Arb2a (ARB2 cotranscriptional regulator A), Rattus norvegicus [A0A8I6GH74]

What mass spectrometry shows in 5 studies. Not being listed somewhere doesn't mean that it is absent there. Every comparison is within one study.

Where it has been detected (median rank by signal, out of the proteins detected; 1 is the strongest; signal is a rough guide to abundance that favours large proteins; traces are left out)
* spinal cord: rank 3100 of 7100 (1 study)
* bone marrow mesenchymal stromal cells: rank 3500 of 7300 (1 study)
* INS-1E cells: rank 4300 of 10000 (1 study)
* cerebellar white matter: rank 3400 of 4900 (1 study)
* glomerulus: rank 3900 of 6200 (1 study)

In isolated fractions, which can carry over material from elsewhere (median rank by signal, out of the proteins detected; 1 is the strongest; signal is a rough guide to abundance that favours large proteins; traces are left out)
* INS-1E cells, membranes: rank 2700 of 9300 (1 study)

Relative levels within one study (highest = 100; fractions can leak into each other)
* fractions of INS-1E cells: membranes 100, nucleus 94, whole 49, cytoplasm 22

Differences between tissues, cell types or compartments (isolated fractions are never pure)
* cytoplasm vs total lysate [Rattus norvegicus INS-1E cells]: 3.2x lower (n=3)
* membrane fraction vs total lysate [Rattus norvegicus INS-1E cells]: 1.6x higher (n=3)
* nucleus vs total lysate [Rattus norvegicus INS-1E cells]: 1.8x higher (n=3)